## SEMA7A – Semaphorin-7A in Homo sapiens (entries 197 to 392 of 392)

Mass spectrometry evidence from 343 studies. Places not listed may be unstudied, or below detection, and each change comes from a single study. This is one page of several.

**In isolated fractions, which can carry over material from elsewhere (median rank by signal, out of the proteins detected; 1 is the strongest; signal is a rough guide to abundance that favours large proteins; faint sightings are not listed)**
  BxPC-3 cells, culture medium; no. 470 of 2600 (1 study)
  Man-13 embryonic stem cells, culture medium; no. 450 of 2300 (1 study)
  nasal epithelial cells, mucus; no. 600 of 4000 (1 study)
  HCT116 cells, culture medium; no. 460 of 2400 (1 study)
  MDA-MB-468 cells, culture medium; no. 480 of 2400 (1 study)
  HEK293 cells, culture medium; no. 350 of 1300 (1 study)
  3D bone model, culture medium; no. 480 of 2300 (1 study)
  pancreatic stellate cells, cell surface; no. 430 of 1800 (1 study)
  OVCAR-8 cells, cell surface; no. 380 of 1300 (1 study)
  blood serum, depleted of abundant proteins; no. 370 of 1200 (1 study)
  pancreatic cancer cell lines, culture medium; no. 590 of 2900 (2 studies, 360 to 820)
  angular gyrus, sarkosyl-insoluble fraction; no. 720 of 4000 (1 study)
  HPDE cells, culture medium; no. 520 of 2000 (1 study)
  stem cells from human exfoliated deciduous teeth, culture medium; no. 550 of 2100 (1 study)
  RPE1 cells, chromatin; no. 950 of 4600 (1 study)
  iPSC-derived cardiac fibroblast matrix, decellularized extracellular matrix; no. 1100 of 5700 (1 study)
  RPMI 8226 cells, cell surface; no. 870 of 3400 (1 study)
  bronchial epithelial cells, mucus; no. 980 of 4000 (1 study)
  retina, RIPA buffer extract; no. 1300 of 4600 (1 study)
  hippocampus, lysis buffer extract; no. 1200 of 4300 (1 study)

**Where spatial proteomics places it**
  plasma membrane; MRC-5 cells, fibroblasts, U2OS cells, SGBS preadipocytes, iNeurons

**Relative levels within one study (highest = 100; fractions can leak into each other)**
  HCC1569 cells 100, HCC1937 cells 58, SK-BR-3 cells 58, HCC1954 cells 47, down to BT-549 cells 31
  SUM149PT cells 100, BT-20 cells 64, HCC38 cells 28, HCC1143 cells 20, down to T47D cells 14
  MDA-MB-231 cells 100, HCC1937 cells 37, MDA-MB-468 cells 34, HCC1599 cells 31, down to HCC2157 cells 23
  foreskin fibroblasts 100, embryoid bodies 55, induced pluripotent stem cells 44
  foreskin fibroblasts 100, embryoid bodies 27, embryonic stem cells 27
  foreskin fibroblasts 100, embryoid bodies 52, embryonic stem cells 31
  EBV B lymphoblastoid cells cell surface 100, RS4;11 cells cell surface 1, KOPN-8 cells cell surface 1, BEL-1 cells cell surface 1
  COG-LL-356h cells 100, CCRF-SB cells 81, HPB-ALL cells 76, CCRF-HSB-2 cells 56, down to COG-LL-394h cells 4
  SU.86.86 cells 100
  adipocytes 100, white adipose tissue 45, stromal vascular fraction 28
  RPE1 cells 100, U2OS cells 14, HCT116 cells 3, HEK293T cells 1
  SK-MEL-147 cells 100, LPS141 cells 24, BLM cells 16, Jurkat cells 10, down to SK-MEL-2 cells 5
  cancer-associated fibroblasts culture medium 100, lung cancer cell lines culture medium 51, colorectal cancer cell lines culture medium 32, pancreatic cancer cell lines culture medium 31
  NCI-H1975 cells culture medium 100, NCI-H1437 cells culture medium 3, NCI-H23 cells culture medium 1
  GIN28 cells 100, GIN31 cells 69, GIN8 cells 38, astrocytes 32
  GIN28 cells membranes 100, GIN31 cells membranes 24, astrocytes membranes 16, GIN8 cells membranes 15
  MDA-MB-231 cells 100, BT-549 cells 2, MCF10A cells 1
  fractions of HEK293T cells: REEP5-positive ER membrane vesicles 100, microsomes 31, whole 15
  fractions of MDA-MB-231 cells: motile vesicles 100, large extracellular vesicles 63, blebbisomes 62, small extracellular vesicles 36

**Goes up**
  EBV infection (2 days) vs uninfected, in primary B cells isolated from human peripheral blood and cultured: 2.9× (n=3)
  EBV infection (4 days) vs uninfected, in primary B cells isolated from human peripheral blood and cultured: 1.5× (n=3)
  EBV infection (7 days) vs uninfected, in primary B cells isolated from human peripheral blood and cultured: 1.7× (n=3)
  EBV infection (14 days) vs uninfected, in primary B cells isolated from human peripheral blood and cultured: 2.4× (n=3)
  EBV infection (28 days) vs uninfected, in primary B cells isolated from human peripheral blood and cultured: 2.7× (n=3)
  lavender essential oil (30 ug/ml, 48 h) vs DMSO, in human BeWo b30 placental choriocarcinoma cells: quantified only in Lavender oil (n=4)
  7 days storage vs immediate processing, citrate tube, in large extracellular vesicles isolated from blood plasma of healthy adults: 23× (n=3)
  ancestral SARS-CoV-2 (3 days) vs UV-inactivated ancestral virus, in human Calu-3 lung adenocarcinoma cells: 1.3× (n=3)
  ancestral SARS-CoV-2 (3 days) vs not infected, in human Calu-3 lung adenocarcinoma cells: 1.3× (n=3)
  alpha variant SARS-CoV-2 (3 days) vs not infected, in human Calu-3 lung adenocarcinoma cells: 1.6× (n=3)
  ancestral SARS-CoV-2 (7 days) vs UV-inactivated ancestral virus, in human Calu-3 lung adenocarcinoma cells: 1.5× (n=3); this study has 2 more such comparisons
  L37AY40A mutant anastellin (30 µM, 24 h) vs untreated, in conditioned basal media from primary human coronary artery smooth muscle cells: 4.6× (n=3)
  LIN28B siRNA vs non-targeting control siRNA, in human Daoy medulloblastoma cells: 1.8× (n=3)
  P2 + P5 peptides vs untreated, in secreted proteins in serum-free culture supernatant of primary human dermal fibroblasts: quantified only in P2+P5 peptides (n=3)
  embryoid body differentiation vs undifferentiated stem cells, in embryoid bodies differentiated from human HS980 embryonic stem cells vs human HS980 embryonic stem cells: 1.7× (n=3)
  orthochromatic stage vs polychromatophilic stage, in FACS-sorted erythroid cells from in vitro differentiation of human CD34+ hematopoietic stem and progenitor cells: 2.1× (n=4)
  differentiated glioma cells vs glioma stem-like cells, in conditioned medium of patient-derived human glioblastoma cell lines MGG4, MGG6 and MGG8: 4.6× (n=3)
  YRDC knockdown vs control knockdown, both in high threonine medium, in human GSC456 glioblastoma stem cells: 1.4× (n=4)
  14 days on 3D PDMS scaffolds vs day 0, in CD34-positive hematopoietic stem cells from mobilized peripheral blood of healthy donors, expanded in vitro: 2.1× (n=4)
  acetaminophen plus interleukin-6 vs interleukin-6 alone, in human HepG2 hepatoma cells: 1.7× (n=3)
  HCMV infection (72 h) vs mock, in wild-type cells, in human HFF-1 foreskin fibroblasts: 2.7× (n=4)
  HCMV infection (72 h) vs mock, in ZAP knockout cells, in human HFF-1 foreskin fibroblasts: 2× (n=4)
  NCGC-6782 (1 µM, 24 h) vs DMSO, in human HT-1080 cells: 2.1× (n=4)
  PSTK knockout vs wild type, in human HT-1080 cells: 2.3× (n=5)
  PHD2 and GSTP1 double knockout vs control, in human HT29 colorectal cancer cells: 2.1× (n=3)
  Ngn2-induced neurons (18 days) vs hiPSCs, in human hiPSC-derived Ngn2-induced neurons vs human hiPSCs: 23× (n=2)
  FAM134A/B/C, TEX264 and CCPG1 quintuple knockout vs wild type, in day-12 induced neurons derived from human H9 embryonic stem cells: 1.5× (n=3)
  ATG12 knockout vs wild type, in day-12 induced neurons derived from human H9 embryonic stem cells: 1.8× (n=3)
  day 7 of neuronal differentiation vs undifferentiated iPSCs, in human KOLF2.1J iPSCs differentiated into neurons in culture: 1.9× (n=5)
  day 10 of neuronal differentiation vs undifferentiated iPSCs, in human KOLF2.1J iPSCs differentiated into neurons in culture: 3× (n=5)
  day 14 of neuronal differentiation vs undifferentiated iPSCs, in human KOLF2.1J iPSCs differentiated into neurons in culture: 3.2× (n=5)
  day 21 of neuronal differentiation vs undifferentiated iPSCs, in human KOLF2.1J iPSCs differentiated into neurons in culture: 4.1× (n=5)
  day 28 of neuronal differentiation vs undifferentiated iPSCs, in human KOLF2.1J iPSCs differentiated into neurons in culture: 4.4× (n=5)
  day 5 vs day 0 of doxycycline-induced NGN3 differentiation, in human NGN3-inducible iPSC-derived neurons (NGN3m line) differentiated in culture: quantified only in Day 5 (n=3)
  day 4 of differentiation vs day 0 iPSCs, in human Ff-I01 iPSCs differentiated into hepatocyte-like cells in 2D culture: 1.9× (n=2)
  day 9 of differentiation vs day 0 iPSCs, in human Ff-I01 iPSCs differentiated into hepatocyte-like cells in 2D culture: 1.9× (n=3)
  day 11 of differentiation vs day 0 iPSCs, in human Ff-I01 iPSCs differentiated into hepatocyte-like cells in 2D culture: 4.4× (n=3)
  day 13 of differentiation vs day 0 iPSCs, in human Ff-I01 iPSCs differentiated into hepatocyte-like cells in 2D culture: 3.9× (n=3); this study has 2 more such comparisons
  activation for 6 h vs unstimulated, in human Jurkat T cells: 1.6× (n=3)
  pitavastatin (24 h) vs DMSO, in BRAF-inhibitor resistant cells, in human K029A melanoma cells: 1.3× (n=3)
  chronic BRAF-inhibitor resistant vs parental, both DMSO-treated, in human K029A melanoma cells: 3.7× (n=3)
  ATP6V1E1 knockdown vs non-targeting control, in lysosomes isolated by Lyso-IP from human K562 CRISPRi cells (total lysosomal extract): 4.2× (n=3)
  PUM2 siRNA vs non-targeting siRNA, in human KGN granulosa tumor cells: 2.1× (n=3)
  TGF-β1 (48 h) vs untreated, in culture medium of human kidney PDGFRβ+ mesenchymal cells: 1.5× (n=3)
  TGF-β1 (72 h) vs untreated, in culture medium of human kidney PDGFRβ+ mesenchymal cells: 1.6× (n=3)
  TGF-β1 (96 h) vs untreated, in culture medium of human kidney PDGFRβ+ mesenchymal cells: 1.5× (n=3)
  TGF-β for 48 h (samples labelled tgfb_1ug) vs untreated, in primary human kidney proximal tubular epithelial cells (hTECs) expanded in culture: 1.3× (n=3)
  TGF-β for 48 h (samples labelled tgfb_2ug) vs untreated, in primary human kidney proximal tubular epithelial cells (hTECs) expanded in culture: 1.4× (n=3)
  TGF-β1 vs untreated, in conditioned medium of human LX-2 hepatic stellate cell line: 2.3× (n=4)
  TGF-β1 (10 days) vs untreated, in human MCF10A cells: 1.5× (n=2)
  FGF2 (24 h) vs control, in human MCF-7 breast cancer cells: quantified only in FGF2 24 h (n=3)
  palbociclib (7 days) vs DMSO, in serum-containing medium, in human MDA-MB-231 breast cancer cells: 1.5× (n=2)
  MDA-MB-231 triple-negative breast cancer cells vs non-tumorigenic MCF-10A cells, in human MDA-MB-231 breast cancer cells vs human MCF-10A breast epithelial cells: 45× (n=9)
  radioresistant vs parental (radiosensitive), in human MDA-MB-231 triple-negative breast cancer cells: 2.1× (n=3)
  TGFb1 (20 ng/ml, 5 h) vs untreated, both with control siRNA, in conditioned medium of immortalized Duchenne muscular dystrophy human myotubes: 6.3× (n=3)
  TGFb1 (20 ng/ml, 5 h) vs untreated, both with SETDB1 knockdown, in conditioned medium of immortalized Duchenne muscular dystrophy human myotubes: 4.7× (n=3)
  500 nM brequinar (7 days) vs DMSO, in human PaTu-8902 pancreatic cancer cells: 1.3× (n=3)
  ZNF217 knockout vs wild type, in human RC-K8 lymphoma cell clones: 2.5× (n=4)
  blood frozen at -80 °C for 21 days vs fresh, extruded vesicles, in erythrocyte membrane vesicles extruded from ghosts of human donor erythrocytes: 3.5× (n=3)
  palbociclib alone (enlarged) vs palbociclib plus Torin1 for 6 days, in human RPE1 cells arrested in G1 with palbociclib: 3.2× (n=3)
  enlarged cells vs contact-inhibited cells, both in palbociclib for 6 days, in human RPE1 cells arrested in G1 with palbociclib: 2.9× (n=3)
  10 µM TCBPA vs DMSO (8 days), in in vitro differentiated human SGBS adipocytes: 2.1× (n=4)
  abrocitinib 4 weeks vs before treatment, lesional skin, in skin tape strips from adults with moderate-to-severe atopic dermatitis, abrocitinib arm: 1.8× (n=11)
  MZ1-resistant vs parental, in human SUM159 breast cancer cells: 2.9× (n=4)
  acidic pH 6.4 vs pH 7.4, both in hypoxia, in human SW1222 colorectal cancer cells: 3.7× (n=3)
  M1 polarisation (IFN-γ and LPS) vs unpolarised M0, in serum-free conditioned medium from PMA-differentiated human THP-1 macrophages: quantified only in M1 (n=3)
  Nutlin-3a (24 h) vs DMSO, in parental cells, in human U2OS osteosarcoma cells: 2.1× (n=10)
  Nutlin-3a (24 h) vs DMSO, in RFX7 knock-out cells, in human U2OS osteosarcoma cells: 1.6× (n=10)
  CPSF6 knockdown vs non-silencing control, both at 39 °C, in human U-2 OS osteosarcoma cells: quantified only in CPSF6 KD 39 °C (n=4)
  RAD23B siRNA vs non-targeting control siRNA, in etoposide-induced senescent cells, in human WI-38 fibroblasts made senescent by etoposide treatment: 1.3× (n=4)

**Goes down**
  gemcitabine plus JNK-IN-8 vs gemcitabine alone, in human A375 melanoma cells: 2× (n=3)
  vemurafenib (24 h) vs untreated, in human A375 melanoma cells: quantified only in untreated (n=3)
  HSL siRNA knockdown vs control GFP siRNA, in conditioned medium of human adipocytes differentiated in culture from adipose-derived stem cells: 1.9× (n=8)
  SARS-CoV-2 infection (24 h) vs mock, in human Calu-3 cells: 1.7× (n=3)
  0.1% blood spike-in vs no blood, in cerebrospinal fluid from human donors: 1.7× (n=4)
  spinal muscular atrophy under nusinersen (T4) vs control, in cerebrospinal fluid of children and adolescents: 1.6× (n=13)
  Torin vs DMSO, in cultured human cells (FamC set): 1.4× (n=4)
  Torin plus ATR inhibitor vs Torin alone, in cultured human cells (FamC set): 1.4× (n=4)
  Torin plus ATR inhibitor vs Torin alone, in cultured human cells (FamB set): 1.9× (n=4)
  STM METTL3 inhibitor vs DMSO, in secreted proteins in conditioned medium of cultured human cells: 1.5× (n=4)
  conversion into adipocyte-like cells vs non-converted fibroblasts, in normal human dermal fibroblasts cultured in vitro: 26× (n=6)
  rosiglitazone vs solvent control, in adipocytes differentiated in culture from stromal vascular fraction cells of human subcutaneous adipose tissue: 2.7× (n=7)
  5 µM clomiphene citrate (24 h) vs untreated, in secretome of human fallopian tube secretory epithelial cells expanded in culture from tubal tissue: 1.5× (n=3)
  Sendai virus infection vs uninfected, in subcellular fractions of human fibroblast cells: 1.5× (n=3)
  Sendai virus (4 h) vs uninfected, in human fibroblast cells: 1.4× (n=2)
  Sendai virus (6 h) vs uninfected, in human fibroblast cells: 1.8× (n=2)
  Sendai virus (8 h) vs uninfected, in human fibroblast cells: 2.1× (n=2)
  gefitinib-resistant HCC827/GR vs parental HCC827, in human HCC827 lung adenocarcinoma cells: quantified only in HCC827 parental (n=3)
  doxycycline-induced SPG7 E409Q vs uninduced (DMSO), in human HEK cells with inducible His-tagged SPG7: 1.9× (n=5)
  IQGAP1 knockout vs parental, in human HFE145 gastric epithelial cells: 2.6× (n=4)
  vaccinia virus infection (18 h) vs mock, in human HFFF-TERT fibroblasts, cell-surface glycoprotein enrichment: 2.6× (n=2)
  MVA infection (8 h) vs mock-infected, in human HFFF-TERT telomerase-immortalised foreskin fibroblasts: 2.4× (n=2)
  MVA infection (12 h) vs mock-infected, in human HFFF-TERT telomerase-immortalised foreskin fibroblasts: 3.6× (n=2)
  MVA infection (18 h) vs mock-infected, in human HFFF-TERT telomerase-immortalised foreskin fibroblasts: 3.4× (n=2)
  MVA infection with cytosine arabinoside (18 h) vs mock-infected, in human HFFF-TERT telomerase-immortalised foreskin fibroblasts: 3× (n=2)
  HCMV lacking UL148D vs wild-type HCMV, in cell surface of human HF-TERT fibroblasts infected with HCMV for 72 h: 1.8× (n=2)
  Torin2 (24 h) vs DMSO, in human HMC3 microglial cells: 1.9× (n=3)
  elesclomol with CuCl2 vs vehicle (DMSO), in human HT-1080 fibrosarcoma cells: 1.6× (n=3)
  PSTK knockout vs wild type, both treated with BSO, in human HT-1080 cells: 3× (n=5)
  BSO vs untreated, in PSTK knockout cells, in human HT-1080 cells: 7.4× (n=5)
  ionizing radiation-induced senescence vs proliferating cells, in human hTERT RPE-1 retinal pigment epithelial cells: 1.8× (n=4)
  Inflachromene (5 days) vs untreated, in proliferative early-passage human IMR90 lung fibroblasts: 3.4× (n=3)
  DMAG-17 (3 days) vs untreated, in proliferative early-passage human IMR90 lung fibroblasts: 2.4× (n=3)
  serum starvation (0.01% FBS, 1 day) vs complete medium, in proliferative early-passage human IMR90 lung fibroblasts: 3.8× (n=3)
  iPSC 201B7 vs parental dermal fibroblasts, in human induced pluripotent stem cells 201B7 vs human dermal fibroblasts HDF1388 in culture: 33× (n=3)
  pro-fibrotic conditions (no bFGF, higher seeding density) vs control (bFGF), in decellularized extracellular matrix deposited by iPSC-derived cardiac fibroblasts: 2.4× (n=3)
  passage 0 vs day 17 of differentiation, in human induced pluripotent stem cells differentiated into keratinocytes in culture: quantified only in Day 17 (n=5)
  HSV-1 (MOI 1, 5 days) vs mock infection, in human iPSC-derived (KOLF2.1J) neurons differentiated for 21 days: 2.1× (n=3)
  pitavastatin plus GGPP vs pitavastatin alone, in BRAF-inhibitor resistant cells, in human K029A melanoma cells: 1.5× (n=3)
  differentiation day 1 (24 h) vs proliferating myoblasts (day -1), in immortalized human KM155C25 skeletal muscle satellite cells: 4.9× (n=3)
  differentiation day 2 (48 h) vs proliferating myoblasts (day -1), in immortalized human KM155C25 skeletal muscle satellite cells: 6.2× (n=3)
  differentiation day 3 (72 h) vs proliferating myoblasts (day -1), in immortalized human KM155C25 skeletal muscle satellite cells: 6.1× (n=3)
  differentiation day 4 (96 h) vs proliferating myoblasts (day -1), in immortalized human KM155C25 skeletal muscle satellite cells: 5.3× (n=3)
  CD44 siRNA knockdown vs control, in human MDA-MB-231 breast cancer cells: 1.3× (n=3)
  CASP3 shRNA vs scrambled shRNA, 3 days after transduction, in human MDA-MB-231 breast cancer cells: 1.4× (n=2)
  day 2 vs day 0 of adipogenic induction, no inhibitor, in human mesenchymal stem cells during induced adipogenic differentiation: 7× (n=3)
  IGF1 supplementation vs none, day 9 of differentiation, in primary human myotubes differentiated in culture from skeletal muscle myoblasts in serum-free medium: 3.2× (n=4)
  day 10 vs day 1 of differentiation, without IGF1, in primary human myotubes differentiated in culture from skeletal muscle myoblasts in serum-free medium: 1.9× (n=4)
  day 10 vs day 1 of differentiation, with IGF1, in primary human myotubes differentiated in culture from skeletal muscle myoblasts in serum-free medium: 2.9× (n=4)
  ATG9A knockout vs sgGAL4 control, in cell surface proteins of human OVCAR-8 ovarian cancer cells: 1.6× (n=3)
  crenolanib vs PDGFB, in conditioned medium of human pancreatic stellate cells: 3.3× (n=3)
  compound T (48 h) vs DMSO, in human PC3 cells: 1.7× (n=3)
  day 3 vs day 0 of neuronal induction, 2D culture, in human ReNcell neural stem cells differentiated into neurons: 4.5× (n=2)
  day 8 vs day 0 of neuronal induction, 2D culture, in human ReNcell neural stem cells differentiated into neurons: 2.7× (n=2)
  day 18 vs day 0 of neuronal induction, 2D culture, in human ReNcell neural stem cells differentiated into neurons: 2.7× (n=2)
  day 3 vs day 0 of neuronal induction, 3D culture, in human ReNcell neural stem cells differentiated into neurons: 4.3× (n=2); this study has 2 more such comparisons
  MIA3/TANGO1-edited clones vs wild type, in secreted proteins in serum-free culture medium of human hTERT RPE-1 cells: 2.1× (n=3)
  palbociclib 6 days vs 2 days, in human RPE1 cells arrested in G1 with palbociclib: 1.6× (n=3)
  500 nM decitabine vs untreated, in human SKOV3-IP1 ovarian cancer cells: 2.5× (n=3)
  MVA infection (4 h) vs mock-infected (4 h), in PMA-differentiated human THP-1 macrophages: 5.1× (n=2)
  MVA infection (12 h) vs mock-infected (12 h), in PMA-differentiated human THP-1 macrophages: 9.6× (n=2)
  MVA infection with cytosine arabinoside (12 h) vs mock-infected (12 h), in PMA-differentiated human THP-1 macrophages: 9.9× (n=2)
  heat-inactivated MVA (12 h) vs mock-infected (12 h), in PMA-differentiated human THP-1 macrophages: 2.4× (n=2)
  H2O2 (60 min) vs untreated, in chromatin fraction of human U2OS cells: 3.3× (n=4)
  proliferative diabetic retinopathy vs idiopathic epiretinal membrane, in vitreous humor of patients undergoing vitrectomy, depleted of abundant proteins: 1.8× (n=4)
  proliferative diabetic retinopathy vs age-related macular degeneration, in vitreous humor of patients undergoing vitrectomy, depleted of abundant proteins: 2.1× (n=3)

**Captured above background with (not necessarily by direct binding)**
  anti-PD-L1 proximity biotinylation pull-down vs IgG1 isotype control, in streptavidin pull-downs of surface proximity-biotinylated proteins from human BLM melanoma cells: 5.3× (n=3)
  CD47 pull-down vs control vector, in anti-HA pull-downs from human glioblastoma cells: 26× (n=3)
  anti-AAK1 IP from wild-type vs AAK1 knockout cells, in anti-AAK1 immunoprecipitates from human hTERT RPE1 cells: 4× (n=4)
  galectin-9 IP vs isotype IgG IP, in anti-galectin-9 immunoprecipitates from human monocyte-derived dendritic cells vs anti-IgG isotype control immunoprecipitates from human monocyte-derived dendritic cells: quantified only in Gal9 IP (n=3)
  Ac4GalNAz-labelled pull-down vs vehicle (DMSO) pull-down, in streptavidin pull-downs of newly synthesized extracellular matrix proteins from human NCI-H358 lung carcinoma cells grown in decellularized rat lung scaffolds: quantified only in scaffold Ac4GalNAz (n=3)
  surface-biotinylated capture vs control capture, normoxia, in streptavidin pull-downs from human U87MG glioma cells: quantified only in Surface normoxia (n=3)
  surface-biotinylated capture vs control capture, hypoxia, in streptavidin pull-downs from human U87MG glioma cells: quantified only in Surface hypoxia (n=3)
  endocytosed biotinylated capture vs control capture, normoxia, in streptavidin pull-downs from human U87MG glioma cells: quantified only in Endocytosed normoxia (n=3)
  endocytosed biotinylated capture vs control capture, hypoxia, in streptavidin pull-downs from human U87MG glioma cells: quantified only in Endocytosed hypoxia (n=3)

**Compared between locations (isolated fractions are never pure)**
  primary adipocytes vs stromal vascular fraction, in Homo sapiens: 3.6× higher (n=7)
  density fraction 8 vs fraction 1, in extracellular vesicles isolated by density gradient from postmortem brain tissue of individuals with Alzheimer's disease: 3.4× lower (n=5)
  isolated cerebral vessels vs bulk cortical tissue, in cortical brain tissue of healthy adult humans: 5.4× lower (n=4)
  extracellular vesicles vs input CSF, in Homo sapiens cerebrospinal fluid: 2.5× lower (n=2, technical repeats)
  cultured fibroblasts vs cultured keratinocytes, in Homo sapiens: quantified only in fibroblasts (n=5)
  fibroblasts vs iPSCs, in Homo sapiens: 2.3× higher (n=3)
  foreskin fibroblasts vs H9 embryonic stem cells, in Homo sapiens: 3.8× higher (n=3)
  foreskin fibroblasts vs HS980 embryonic stem cells, in Homo sapiens: 3.3× higher (n=3)
  nuclear vs cytoplasmic fraction, mock-infected, in Homo sapiens foreskin fibroblasts: 33× higher (n=3)
  MoVes vs small EVs, in extracellular vesicles from human MDA-MB-231 breast cancer cells: 2.9× higher (n=3)
  RS4;11 B-ALL cells vs EBV B lymphoblastoid cells, in Homo sapiens cell surface: 6700× lower (n=3)